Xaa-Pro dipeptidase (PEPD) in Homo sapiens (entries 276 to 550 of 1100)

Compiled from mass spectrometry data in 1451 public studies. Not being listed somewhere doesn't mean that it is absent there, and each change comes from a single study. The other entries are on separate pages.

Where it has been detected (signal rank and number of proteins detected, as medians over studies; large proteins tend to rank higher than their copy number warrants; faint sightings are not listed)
  liver sinusoidal endothelial cells	no. 1200 of 6800 (1 study)
  LS174T cells	no. 1000 of 4700 (2 studies, 920 to 1100)
  temporal artery	no. 940 of 4200 (1 study)
  RCC4 cells	no. 1200 of 6300 (1 study)
  bone marrow mesenchymal stem cells	no. 920 of 4000 (3 studies, 670 to 1100)
  SKOV3-IP1 cells	no. 1200 of 6300 (1 study)
  SW1710 cells	no. 740 of 2500 (1 study)
  drain fluid	no. 560 of 1500 (1 study)
  blood serum	no. 330 of 490 (6 studies, 140 to 360)
  HEK293 cells	no. 1100 of 5700 (50 studies, middle half 830 to 1400)
  pericytes (Homo sapiens with Severe acute respiratory syndrome coronavirus 2)	no. 1200 of 6500 (1 study)
  MDA-MB-468 cells	no. 1100 of 5600 (5 studies, 890 to 2000)
  intestinal epithelial cell monolayers	no. 1100 of 5500 (1 study)
  COR-L24 cells	no. 1400 of 8500 (1 study)
  bone marrow mesenchymal stromal cells	no. 1000 of 4800 (2 studies, 760 to 1300)
  SK-N-SH cells	no. 850 of 3300 (1 study)
  PNT1A cells	no. 1100 of 5300 (1 study)
  induced pluripotent stem cells	no. 1200 of 7000 (20 studies, middle half 1000 to 1600)
  HepG2 cells	no. 1100 of 5800 (21 studies, middle half 720 to 1400)
  ACHN cells	no. 870 of 3400 (1 study)
  SK-N-SH cells (Homo sapiens with West Nile virus)	no. 840 of 3200 (1 study)
  iPSC-derived cardiomyocyte differentiation culture	no. 980 of 4400 (1 study)
  MEL202 R625G-DEG cells	no. 1300 of 7900 (1 study)
  skin organoid epidermis	no. 1300 of 7100 (1 study)
  RT-112 cells	no. 760 of 2600 (1 study)
  A673 cells	no. 1200 of 5900 (2 studies, 1000 to 1300)
  2102Ep cells	no. 850 of 3200 (1 study)
  ARPE-19 cells	no. 1200 of 6600 (2 studies, 780 to 1700)
  umbilical cord blood	no. 710 of 2200 (1 study)
  cancer cell lines	no. 1300 of 6900 (2 studies, 960 to 1600)
  endometrial stromal cells	no. 540 of 1300 (1 study)
  SK-N-SH cells (Homo sapiens with Japanese encephalitis virus)	no. 860 of 3200 (1 study)
  adipocytes	no. 930 of 3700 (2 studies, 670 to 1200)
  olfactory bulb	no. 840 of 3000 (2 studies, 750 to 930)
  epithelial cells	no. 820 of 2900 (1 study)
  double-positive cells	no. 1200 of 5800 (1 study)
  Mono-Mac-6 cells	no. 1200 of 6000 (1 study)
  UM-UC-3 cells	no. 990 of 4100 (2 studies, 860 to 1100)
  PL-21 cells	no. 1200 of 5700 (1 study)
  intestine	no. 750 of 2400 (2 studies, 460 to 1000)
  143B cells	no. 1000 of 4500 (1 study)
  Caco-2 cells (Homo sapiens with Severe acute respiratory syndrome coronavirus 2)	no. 1100 of 5100 (4 studies, 880 to 1800)
  MKL-1 cells (Homo sapiens with Merkel cell polyomavirus)	no. 970 of 3900 (1 study)
  rectal cancer	no. 980 of 4000 (1 study)
  SK-N-SH cells (Homo sapiens with Severe acute respiratory syndrome coronavirus 2)	no. 1100 of 4600 (1 study)
  tumor interstitial fluid	no. 740 of 2200 (1 study)
  IGROV1 cells	no. 1100 of 5200 (1 study)
  amniotic fluid	no. 650 of 1700 (2 studies, 570 to 730)
  substantia nigra	no. 1100 of 5000 (2 studies, 1000 to 1200)
  thyroid gland	no. 1000 of 4100 (2 studies, 940 to 1100)
  iPSC-derived dopaminergic neurons	no. 1500 of 8800 (1 study)
  IMR-90 cells	no. 1400 of 7500 (1 study)
  Calu-3 cells	no. 1400 of 7400 (2 studies, 770 to 1900)
  embryonic stem cells	no. 1300 of 7200 (5 studies, 1000 to 2400)
  hepatocytes	no. 940 of 3500 (7 studies, 680 to 1500)
  prostate cancer cells	no. 1400 of 8400 (2 studies, 1000 to 1800)
  UMRC-2 cells	no. 780 of 2400 (1 study)
  SNU-423 cells	no. 1300 of 6600 (1 study)
  iPSC-derived myoblasts	no. 1200 of 5700 (1 study)
  colorectal cancer organoids	no. 1300 of 6200 (3 studies, 580 to 1600)
  iris	no. 840 of 2800 (1 study)
  SGBS preadipocytes	no. 810 of 2600 (1 study)
  SNU-C5 cells (Homo sapiens with Escherichia coli)	no. 1500 of 9100 (1 study)
  brainstem	no. 1000 of 4000 (1 study)
  HMy2.C1R cells	no. 1400 of 7700 (1 study)
  BT-20 cells	no. 1200 of 6000 (2 studies, 520 to 2000)
  dermis	no. 810 of 2500 (2 studies, 480 to 1100)
  EGI-1 cells	no. 1200 of 5800 (1 study)
  induced regulatory T cells	no. 950 of 3500 (1 study)
  MIA PaCa-2 cells	no. 1200 of 5200 (12 studies, middle half 1000 to 1700)
  HFFF-TERT fibroblasts	no. 1300 of 6900 (2 studies, 1200 to 1500)
  patient-derived tumoroids	no. 1300 of 6600 (1 study)
  prefrontal cortex	no. 1200 of 5100 (2 studies, 500 to 1800)
  thyroid	no. 710 of 1900 (2 studies, 130 to 1300)
  H1792 cells	no. 880 of 2900 (1 study)
  mural thrombus	no. 680 of 1700 (1 study)
  liver metastasis	no. 1400 of 7000 (1 study)
  THP-1 macrophages	no. 1100 of 4800 (8 studies, middle half 1100 to 1600)
  myoblasts (Homo sapiens with Zika virus)	no. 940 of 3300 (1 study)
  T24 cells	no. 1100 of 4400 (4 studies, 740 to 2400)
  RMG-1 cells	no. 830 of 2500 (1 study)
  subcutaneous adipose tissue	no. 920 of 3100 (4 studies, 460 to 1000)
  EA.hy926 cells	no. 1500 of 7900 (2 studies, 590 to 2300)
  HFFF-TERT fibroblasts (Homo sapiens with Vaccinia virus)	no. 1400 of 6900 (2 studies, 1300 to 1400)
  skin tumor	no. 1300 of 6500 (1 study)
  BT-474 cells	no. 1300 of 5800 (4 studies, 550 to 2300)
  EOL-1 cells	no. 1300 of 5900 (1 study)
  NCH82 cells	no. 850 of 2600 (1 study)
  colon cancer cells	no. 1300 of 6100 (1 study)
  ChiPS4 cells	no. 1000 of 3900 (1 study)
  CD3+ T cells	no. 930 of 3100 (1 study)
  RD cells (Homo sapiens with Enterovirus A71)	no. 860 of 2600 (1 study)
  cerebellum	no. 1000 of 3700 (5 studies, 610 to 2000)
  BE(2)-C cells	no. 1200 of 5400 (2 studies, 1200 to 1300)
  SNU-C5 cells	no. 1500 of 8000 (1 study)
  hepatic stellate cells	no. 1400 of 6400 (1 study)
  Caki-2 cells	no. 970 of 3300 (1 study)
  thymus	no. 940 of 3100 (1 study)
  regulatory T cells	no. 940 of 3100 (1 study)
  WM-266-4 cells	no. 840 of 2500 (1 study)
  telencephalic organoids	no. 1300 of 5900 (1 study)
  cardiac fibroblasts	no. 960 of 3200 (2 studies, 790 to 1100)
  pluripotent stem cell-derived neurons	no. 1100 of 4100 (1 study)
  pleura	no. 1300 of 5500 (1 study)
  esophageal epithelium	no. 850 of 2500 (1 study)
  QBI-293 cells	no. 1400 of 7000 (1 study)
  myotubes	no. 1200 of 4800 (1 study)
  pancreatic islets	no. 1200 of 4700 (3 studies, 1000 to 1600)
  tumor-associated macrophages	no. 1200 of 4700 (2 studies, 530 to 1800)
  perirhinal cortex	no. 1200 of 4900 (1 study)
  heart left ventricle	no. 1300 of 5500 (3 studies, 1100 to 1800)
  H4 neuroglioma cells	no. 1000 of 3500 (1 study)
  HK-2 cells (Homo sapiens with Severe acute respiratory syndrome coronavirus 2)	no. 1100 of 4300 (1 study)
  aortic smooth muscle cells	no. 1300 of 5300 (1 study)
  embryoid bodies	no. 1500 of 7200 (1 study)
  hippocampus	no. 1100 of 4100 (4 studies, 740 to 1600)
  SNU-475 cells	no. 560 of 1000 (1 study)
  AsPC-1 cells	no. 1100 of 4000 (3 studies, 1000 to 1700)
  MM6 cells	no. 1300 of 5900 (1 study)
  HPB-ALL cells	no. 990 of 3200 (1 study)
  VL-17A cells	no. 1400 of 6100 (1 study)
  coronary artery smooth muscle cells	no. 1000 of 3600 (2 studies, 1000 to 1100)
  AC16 cells	no. 1400 of 6500 (2 studies, 1100 to 1700)
  MDA-MB-231 cells	no. 1200 of 4600 (36 studies, middle half 900 to 1400)
  colon mucosa	no. 1100 of 3700 (4 studies, 770 to 1400)
  ME-1 cells	no. 1300 of 5800 (1 study)
  GSC456 glioblastoma stem cells	no. 1500 of 7000 (1 study)
  colon submucosa/wall	no. 970 of 3000 (1 study)
  luminal progenitor cells	no. 1300 of 5800 (1 study)
  amygdala	no. 730 of 1700 (1 study)
  BEAS-2B cells	no. 1300 of 5100 (2 studies, 1200 to 1400)
  chronic lymphocytic leukemia cells	no. 1100 of 3800 (3 studies, 830 to 1700)
  colorectal tumor	no. 1100 of 4000 (5 studies, 830 to 1200)
  pancreatic stroma	no. 790 of 2000 (1 study)
  iPSC-derived midbrain dopaminergic neurons	no. 1500 of 6800 (2 studies, 1200 to 1700)
  monocytes (Homo sapiens with Zika virus)	no. 950 of 2800 (1 study)
  DLD-1 cells	no. 1200 of 4600 (7 studies, 780 to 4500)
  H460 cells	no. 1400 of 6500 (1 study)
  right ventricle myocardium	no. 920 of 2600 (1 study)
  H226 cells	no. 1000 of 3100 (1 study)
  HUVEC-CS cells	no. 1400 of 5900 (1 study)
  MO3.13 cells	no. 800 of 2000 (3 studies, 780 to 1000)
  NCI-H1975 cells	no. 1300 of 5500 (2 studies, 1300 to 1400)
  brown adipocytes	no. 990 of 3100 (1 study)
  podocytes	no. 930 of 2700 (2 studies, 790 to 1100)
  carotid atherosclerotic plaque	no. 1200 of 4400 (1 study)
  neural progenitor cells	no. 1400 of 5700 (5 studies, 340 to 1400)
  P12-ICHIKAWA cells	no. 1000 of 3300 (1 study)
  CD4+ T cells	no. 1300 of 5200 (4 studies, 1100 to 4100)
  cartilage chondrocytes	no. 1000 of 3100 (1 study)
  dentate gyrus	no. 1300 of 4900 (1 study)
  H4 cells	no. 1300 of 5100 (1 study)
  LGG275 astrocytoma cells	no. 1300 of 5300 (1 study)
  B cells	no. 1300 of 4900 (2 studies, 1100 to 1500)
  Flp-In T-REx 293 cells	no. 1700 of 8300 (1 study)
  RPTEC/TERT1 cells	no. 1100 of 3300 (2 studies, 880 to 1200)
  white matter	no. 930 of 2600 (5 studies, 730 to 1900)
  bone marrow plasma cells	no. 1300 of 4900 (2 studies, 1200 to 1400)
  Huh7 cells (Homo sapiens with SARS coronavirus)	no. 1500 of 6500 (1 study)
  conventional CD4+ T cells	no. 1000 of 3000 (1 study)
  ALL-SIL cells	no. 1100 of 3300 (1 study)
  limbal epithelial stem cells	no. 1200 of 4100 (1 study)
  type 1 skeletal muscle fibers	no. 800 of 1900 (1 study)
  cerebral organoids	no. 1400 of 6100 (7 studies, 380 to 2700)
  TEX cells	no. 1500 of 6800 (1 study)
  lung tumor	no. 1400 of 5700 (4 studies, 600 to 2100)
  HEL cells	no. 1400 of 5500 (1 study)
  A375 cells	no. 1400 of 5900 (14 studies, middle half 1000 to 2100)
  HSB-2 cells	no. 1100 of 3300 (1 study)
  KGN cells	no. 1200 of 4100 (3 studies, 700 to 1400)
  occipital artery	no. 1200 of 4200 (1 study)
  A2780 cells	no. 1500 of 6100 (4 studies, 1400 to 2400)
  HPNE cells	no. 1300 of 4900 (1 study)
  LN-229 cells	no. 1000 of 2900 (1 study)
  vertebral bone marrow	no. 520 of 760 (1 study)
  enteroids	no. 1500 of 6300 (1 study)
  pancreatic cancer cell lines	no. 1100 of 3500 (1 study)
  SK-HEP-1 cells	no. 1100 of 3600 (1 study)
  pelvis bone marrow	no. 1400 of 5500 (1 study)
  MRC-5 cells	no. 1100 of 3500 (1 study)
  U937 cells	no. 1400 of 5400 (6 studies, 850 to 2600)
  A549 cells (Homo sapiens with Simian adenovirus Y25 with Severe acute respiratory syndrome coronavirus 2)	no. 1500 of 6400 (1 study)
  fibroblastic foci	no. 1000 of 2700 (1 study)
  urine	no. 890 of 2100 (6 studies, 580 to 1500)
  neurons	no. 1500 of 5800 (1 study)
  skull	no. 1300 of 4200 (2 studies, 1100 to 1400)
  ascending colon	no. 920 of 2300 (1 study)
  peripheral blood mononuclear cells	no. 1500 of 5900 (5 studies, 1000 to 2600)
  naive pluripotent stem cells	no. 1300 of 4300 (1 study)
  stratum corneum	no. 1200 of 3500 (1 study)
  adrenal gland	no. 1500 of 6300 (3 studies, 380 to 1600)
  breast tumor	no. 1100 of 3200 (7 studies, 590 to 2000)
  hTERT-BJ-5ta fibroblasts	no. 940 of 2300 (1 study)
  femoral artery	no. 1200 of 3600 (1 study)
  OCI cells	no. 1000 of 2900 (1 study)
  Merkel cell carcinoma xenograft tumor (Homo sapiens with Mus musculus)	no. 2000 of 11000 (1 study)
  colon organoids	no. 1100 of 3300 (3 studies, 460 to 3200)
  visceral adipose tissue	no. 930 of 2300 (3 studies, 620 to 1400)
  frontal cortex	no. 1200 of 3700 (5 studies, 870 to 2000)
  monocytes	no. 1100 of 2900 (4 studies, 720 to 1500)
  lymphoblastoid cells	no. 1200 of 3600 (2 studies, 1100 to 1200)
  ES-2 cells	no. 1400 of 4800 (1 study)
  infrarenal aorta	no. 960 of 2300 (1 study)
  SIG-M5 cells	no. 1500 of 5800 (1 study)
  HEK293A cells	no. 1300 of 4400 (1 study)
  reticulocytes	no. 680 of 1200 (1 study)
  WPMY-1 cells	no. 1100 of 3100 (1 study)
  A431/CCKBR cells	no. 1200 of 3500 (1 study)
  SW1990 cells	no. 1700 of 7000 (1 study)
  293T cells	no. 1500 of 5400 (2 studies, 1000 to 1900)
  PANC-1 and stellate cell co-culture	no. 940 of 2200 (1 study)
  bone marrow	no. 1200 of 3800 (2 studies, 1100 to 1300)
  type 2 skeletal muscle fibers	no. 870 of 1900 (1 study)
  endometrium	no. 1300 of 4000 (1 study)
  sweat	no. 610 of 920 (2 studies, 580 to 630)
  MFM223 and MDA-MB-231 cells	no. 1700 of 6900 (1 study)
  IMR-32 cells	no. 1100 of 3200 (1 study)
  NCI-H292 cells	no. 910 of 2000 (1 study)
  peripheral blood leukemia cells	no. 1500 of 5600 (3 studies, 570 to 1700)
  bile duct	no. 1400 of 4600 (1 study)
  bone marrow reticulocytes	no. 840 of 1700 (1 study)
  iPSC-derived retinal pigment epithelium	no. 1800 of 7600 (1 study)
  MM.1S cells	no. 1600 of 5900 (7 studies, 560 to 2300)
  LNCaP-abl cells	no. 880 of 1900 (1 study)
  pluripotent stem cells	no. 1500 of 5600 (1 study)
  paraganglioma	no. 1200 of 3500 (1 study)
  HFFF-TERT fibroblasts (Homo sapiens with Human betaherpesvirus 5)	no. 1700 of 7000 (2 studies, 1400 to 2000)
  colon goblet cells	no. 1700 of 6800 (1 study)
  head and neck squamous cell carcinoma tumor	no. 2000 of 9200 (1 study)
  HAP1 cells	no. 1700 of 7000 (11 studies, middle half 1400 to 2000)
  Huh7 cells	no. 1700 of 7200 (11 studies, middle half 770 to 2100)
  NCI-H838 cells	no. 1100 of 3100 (1 study)
  JJN-3 cells	no. 1900 of 8400 (1 study)
  tumor pericytes	no. 1500 of 5600 (1 study)
  SW48 cells	no. 1200 of 3400 (1 study)
  HaCaT cells	no. 1900 of 9000 (2 studies, 1400 to 2500)
  RS4;11 cells	no. 1600 of 5800 (1 study)
  SCC13 cells	no. 1400 of 4400 (1 study)
  ovarian carcinoma	no. 1400 of 4400 (1 study)
  aqueous humor	no. 800 of 1500 (2 studies, 730 to 870)
  SKM-1 cells	no. 1600 of 6000 (1 study)
  pancreas	no. 1400 of 4500 (5 studies, 1300 to 1700)
  BT-549 cells	no. 1600 of 5900 (4 studies, 1400 to 1700)
  granulosa cells	no. 1300 of 4000 (4 studies, 910 to 1500)
  blastocyst	no. 1600 of 5800 (1 study)
  KM12SM cells	no. 1700 of 6700 (1 study)
  neural stem cells	no. 1900 of 8400 (2 studies, 1200 to 2600)
  BT12 cells	no. 1000 of 2400 (1 study)
  Huh7 cells (Homo sapiens with Severe acute respiratory syndrome coronavirus 2)	no. 1600 of 5900 (2 studies, 1100 to 2200)
  A-498 cells	no. 1500 of 5300 (2 studies, 960 to 2100)
  pancreatic ductal adenocarcinoma xenograft (Homo sapiens with Mus musculus)	no. 1100 of 2800 (1 study)
  T cells	no. 1300 of 3700 (7 studies, 660 to 2500)
  pelvis	no. 1500 of 5400 (1 study)
  vertebra	no. 1600 of 5700 (1 study)
  esophagus	no. 1200 of 3400 (5 studies, 290 to 2200)
  sputum	no. 990 of 2200 (2 studies)
  SiHa cells	no. 800 of 1400 (1 study)
  OVCAR-3 cells	no. 2000 of 8700 (2 studies, 490 to 3400)
  peripheral blood AML blasts	no. 1600 of 5500 (1 study)
  HFF-1 cells (Homo sapiens with Human betaherpesvirus 5)	no. 1500 of 5100 (1 study)
  HFE cells	no. 860 of 1700 (1 study)
  left ventricle myocardium	no. 1100 of 2700 (2 studies, 800 to 1400)
  T-REx-293 cells	no. 1800 of 7100 (2 studies, 870 to 2700)
  platelets	no. 1200 of 3300 (6 studies, 500 to 1800)
  293T cells (Homo sapiens with Severe acute respiratory syndrome coronavirus 2)	no. 1900 of 7600 (1 study)
  soleus muscle	no. 1300 of 3600 (1 study)
  BT40 cells	no. 1500 of 4600 (1 study)
  ovary	no. 1300 of 3600 (2 studies, 1100 to 1400)
  low-grade serous ovarian carcinoma cell lines	no. 1600 of 5500 (1 study)
  JHOC-5 cells	no. 1800 of 6900 (2 studies, 820 to 2700)
  HEK293T cells (Homo sapiens with Severe acute respiratory syndrome coronavirus 2)	no. 1600 of 5200 (1 study)
  exocrine pancreas	no. 1600 of 5800 (2 studies, 1300 to 2000)
  leukemic stem/progenitor cells	no. 1900 of 7800 (1 study)
  HMEC-1 cells	no. 1300 of 3300 (1 study)
  ovarian clear cell carcinoma cells	no. 1700 of 6100 (1 study)